CCPG1, Cell cycle progression protein 1 in Homo sapiens (entries 1 to 153 of 307)

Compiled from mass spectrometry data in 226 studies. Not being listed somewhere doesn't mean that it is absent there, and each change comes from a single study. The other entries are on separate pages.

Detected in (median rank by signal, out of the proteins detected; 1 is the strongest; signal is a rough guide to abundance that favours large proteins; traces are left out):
peripheral blood leukocytes: rank 760 of 4100 (1 study)
tumor pericytes: rank 1000 of 5600 (1 study)
osteoblasts: rank 1200 of 7100 (1 study)
HMy2.C1R cells: rank 1300 of 7700 (1 study)
RCC4 cells: rank 1400 of 6300 (1 study)
coronary artery smooth muscle cells: rank 1200 of 4000 (1 study)
astrocytes: rank 1500 of 5600 (1 study)
pancreatic islets: rank 1400 of 4700 (1 study)
astrocytes (Homo sapiens with Severe acute respiratory syndrome coronavirus 2): rank 1600 of 5600 (1 study)
astrocytes (Homo sapiens with Human immunodeficiency virus 1 with Severe acute respiratory syndrome coronavirus 2): rank 1600 of 5600 (1 study)
valve interstitial cells: rank 1900 of 7600 (1 study)
Hs 578T cells: rank 1700 of 5800 (1 study)
H4 cells: rank 1700 of 5100 (1 study)
HFFF-TERT fibroblasts (Homo sapiens with Human betaherpesvirus 5): rank 1900 of 7000 (2 studies, 1900 to 2000)
HFFF2 cells (Homo sapiens with Human betaherpesvirus 5): rank 1900 of 6800 (1 study)
NCI-H929 cells: rank 2200 of 8500 (1 study)
1BR3-hTERT cells: rank 2100 of 7400 (1 study)
LM3 cells: rank 1800 of 5300 (1 study)
fibroblasts (Homo sapiens with Human betaherpesvirus 5): rank 2200 of 6900 (1 study)
A-498 cells: rank 2300 of 7400 (1 study)
bone marrow mesenchymal stem cells: rank 2300 of 7100 (1 study)
retinal pigment epithelium: rank 2300 of 7100 (1 study)
low-density neutrophils: rank 1600 of 3200 (1 study)
mesenchymal stem cells: rank 2300 of 6300 (1 study)
synovial membrane: rank 2500 of 7000 (1 study)
trophectoderm-like cells: rank 2800 of 8600 (1 study)
fibroblasts (Homo sapiens with Murine respirovirus): rank 2600 of 7300 (1 study)
MRC-5 cells: rank 2400 of 5900 (1 study)
mesangial cells: rank 2600 of 6800 (1 study)
renal proximal tubular epithelial cells: rank 2700 of 7500 (1 study)
foreskin fibroblasts: rank 2700 of 7200 (1 study)
ARPE-19 cells: rank 2900 of 8300 (1 study)
MRC-5 cells (Homo sapiens with Simian adenovirus Y25 with Severe acute respiratory syndrome coronavirus 2): rank 2400 of 5900 (1 study)
skin fibroblasts: rank 2600 of 6700 (2 studies, 1600 to 3600)
SK-MEL-28 cells: rank 3300 of 11000 (1 study)
ECRF24 cells: rank 1800 of 3300 (1 study)
renal proximal tubular epithelial cells (Homo sapiens with BK polyomavirus): rank 2800 of 7500 (1 study)
fibroblasts: rank 2700 of 6800 (3 studies, 1200 to 4200)
soleus muscle: rank 2500 of 5800 (1 study)
HFFF2 cells: rank 2700 of 6700 (1 study)
Ewing sarcoma cells: rank 2900 of 7300 (1 study)
articular chondrocytes: rank 2900 of 7200 (1 study)
OCI cells: rank 1800 of 2900 (1 study)
kidney tubular epithelial cells: rank 3300 of 9200 (1 study)
proximal tubular epithelial cells: rank 2800 of 6400 (1 study)
HL-60 cells: rank 2200 of 3800 (1 study)
dermal microvascular endothelial cells: rank 2800 of 6500 (1 study)
osteosarcoma cells: rank 3000 of 7100 (1 study)
JJN-3 cells: rank 3300 of 8400 (1 study)
hepatic stellate cells: rank 2900 of 6400 (1 study)
AML cells: rank 2800 of 6200 (2 studies, 1800 to 3900)
SNU-C5 cells (Homo sapiens with Escherichia coli): rank 3400 of 9100 (1 study)
giant cell tumor of bone cells: rank 3100 of 7000 (1 study)
fibroblasts (Homo sapiens with human cytomegalovirus): rank 3000 of 6600 (1 study)
OV231 cells: rank 3100 of 7200 (1 study)
dermal fibroblasts: rank 2800 of 5900 (3 studies, 1900 to 5400)
A549-hACE2 cells (Homo sapiens with Severe acute respiratory syndrome coronavirus 2): rank 3000 of 6700 (1 study)
A549-hACE2 cells: rank 3000 of 6700 (1 study)
HFFF-TERT fibroblasts (Homo sapiens with human cytomegalovirus): rank 3200 of 7300 (1 study)
LNCaP cells: rank 3100 of 6300 (1 study)
SNU-C5 cells: rank 3500 of 8000 (1 study)
KMS-34 cells: rank 2700 of 4700 (1 study)
THP-1 macrophages (Homo sapiens with Vaccinia virus): rank 3300 of 7200 (1 study)
GAMG cells: rank 3200 of 6600 (1 study)
HCCLM3 cells: rank 3000 of 5800 (1 study)
D283 Med cells: rank 3900 of 9600 (1 study)
hTERT RPE-1 cells: rank 3400 of 7100 (1 study)
blood neutrophils: rank 2800 of 5000 (1 study)
THP-1 macrophages: rank 2900 of 5200 (4 studies, 2800 to 3200)
HepG2 cells: rank 3400 of 7200 (4 studies, 1900 to 6200)
bone marrow mesenchymal stromal cells: rank 2800 of 4800 (2 studies, 2600 to 3100)
pancreatic tumor: rank 3700 of 8200 (2 studies, 2500 to 4900)
1321N1 cells: rank 4200 of 11000 (1 study)
K562 cells: rank 3600 of 7900 (4 studies, 830 to 4900)
U937 cells: rank 3000 of 5400 (4 studies, 2300 to 4900)
SIG-M5 cells: rank 3200 of 5800 (1 study)
MV4-11 cells: rank 3400 of 6700 (5 studies, 2500 to 5800)
Huh7 cells (Homo sapiens with SARS coronavirus): rank 3300 of 6500 (1 study)
Huh7 cells (Homo sapiens with Severe acute respiratory syndrome coronavirus 2): rank 3600 of 7600 (1 study)
MFM223 and MDA-MB-231 cells: rank 3500 of 6900 (1 study)
BT-20 cells: rank 3800 of 8100 (1 study)
liver spheroids: rank 3300 of 5900 (1 study)
HEK293 cells: rank 4100 of 8900 (3 studies, 3800 to 5300)
A549 cells: rank 3700 of 7400 (10 studies, middle half 3300 to 4500)
Huh7 cells: rank 3600 of 7100 (6 studies, 1500 to 4500)
synovial fibroblasts: rank 3400 of 6000 (1 study)
SaOS-2 cells: rank 3600 of 7000 (1 study)
iPSC-derived astrocytes (Homo sapiens with JC polyomavirus): rank 3800 of 7600 (1 study)
OCI-AML2 cells: rank 2900 of 4400 (1 study)
blood outgrowth endothelial cells: rank 4000 of 8300 (1 study)
A549-ACE2 cells: rank 3400 of 6000 (2 studies, 3300 to 3500)
EBC-1 cells: rank 3700 of 7100 (1 study)
placenta barrier model: rank 3800 of 7000 (1 study)
iPSC-derived astrocytes: rank 3500 of 6100 (2 studies, 2800 to 4300)
MDA-MB-231 cells: rank 4000 of 7700 (7 studies, 3100 to 5800)
K029A cells: rank 3700 of 6600 (1 study)
RPMI-8226 cells: rank 3600 of 6200 (2 studies, 2500 to 4600)
OCI-AML3 cells: rank 3300 of 5200 (2 studies, 2500 to 4200)
A549-ACE2 cells (Homo sapiens with Severe acute respiratory syndrome-related coronavirus): rank 3500 of 5700 (1 study)
pericytes (Homo sapiens with Human immunodeficiency virus 1 with Severe acute respiratory syndrome coronavirus 2): rank 3700 of 6500 (1 study)
MDA-MB-468 cells: rank 4800 of 11000 (1 study)
monocyte-derived macrophages: rank 3300 of 5100 (2 studies, 2900 to 3800)
pericytes (Homo sapiens with Severe acute respiratory syndrome coronavirus 2): rank 3800 of 6500 (1 study)
LM2 cells: rank 4000 of 7400 (1 study)
TIG-3 cells: rank 3800 of 6700 (1 study)
AMO-1 cells: rank 3400 of 5300 (1 study)
Huh7 cells (Homo sapiens with MERS coronavirus): rank 3900 of 6900 (1 study)
LS180 cells: rank 4900 of 11000 (1 study)
BT-549 cells: rank 4000 of 7200 (2 studies, 3800 to 4200)
LPS141 cells: rank 4400 of 8200 (1 study)
KM12L4a cells: rank 3600 of 5600 (1 study)
HFF-1 cells (Homo sapiens with Human betaherpesvirus 5): rank 3400 of 5100 (1 study)
COR-L24 cells: rank 4500 of 8500 (1 study)
neutrophils: rank 3400 of 5000 (1 study)
cholangiocytes: rank 4200 of 7500 (1 study)
NCI-H2030 cells: rank 4400 of 7900 (1 study)
A549 cells (Homo sapiens with Influenza A virus): rank 4600 of 8800 (2 studies, 4500 to 4700)
MCF7 cells: rank 4200 of 7300 (4 studies, 1700 to 5200)
bone marrow plasma cells: rank 3800 of 5900 (1 study)
Calu-3 cells: rank 4300 of 7400 (2 studies, 3800 to 4800)
THP-1 cells: rank 3900 of 6000 (3 studies, 3100 to 4000)
pericytes: rank 4000 of 6500 (1 study)
H441 cells: rank 4400 of 7600 (1 study)
A549-ACE2 cells (Homo sapiens with Severe acute respiratory syndrome coronavirus 2): rank 3900 of 6000 (2 studies, 3900 to 4000)
WM239A cells: rank 4300 of 7200 (1 study)
HT-1080 cells: rank 4700 of 8500 (2 studies, 4300 to 5200)
Caco-2 cells (Homo sapiens with Severe acute respiratory syndrome coronavirus 2): rank 4400 of 7400 (1 study)
cardiac endothelial cells: rank 4800 of 8400 (1 study)
SU.86.86 cells: rank 4600 of 7900 (1 study)
PEO1 cells: rank 4100 of 6300 (1 study)
Caco-2 cells: rank 4500 of 7400 (1 study)
liver endothelial cells: rank 4800 of 8400 (1 study)
aortic endothelial cells: rank 4900 of 8600 (1 study)
kidney endothelial cells: rank 4900 of 8500 (1 study)
293T cells: rank 4600 of 7600 (1 study)
T47D cells: rank 4400 of 6900 (1 study)
A549 cells (Homo sapiens with Simian adenovirus Y25 with Severe acute respiratory syndrome coronavirus 2): rank 4300 of 6400 (1 study)
HCT116 cells: rank 5400 of 9900 (2 studies, 4900 to 5900)
293T cells (Homo sapiens with Severe acute respiratory syndrome coronavirus 2): rank 4700 of 7600 (1 study)
lung endothelial cells: rank 5000 of 8500 (1 study)
GP2d cells: rank 4500 of 6700 (1 study)
brain endothelial cells: rank 5000 of 8500 (1 study)
metastatic pancreatic ductal adenocarcinoma tumor: rank 4500 of 7000 (1 study)
U-87 MG cells: rank 4700 of 7400 (1 study)
Calu-3 cells (Homo sapiens with Severe acute respiratory syndrome coronavirus 2): rank 4700 of 7500 (2 studies, 4500 to 4900)
A375 cells: rank 4500 of 6800 (3 studies, 3800 to 4500)
urothelial cells (Homo sapiens with BK polyomavirus): rank 4800 of 7500 (1 study)
TT cells: rank 5000 of 8100 (1 study)
OV81.2 cells: rank 4700 of 7200 (1 study)
urothelial cells: rank 4900 of 7500 (1 study)
embryoid bodies: rank 4800 of 7200 (1 study)
induced pluripotent stem cells: rank 4800 of 7200 (1 study)
OVCAR-3 cells: rank 4900 of 7300 (1 study)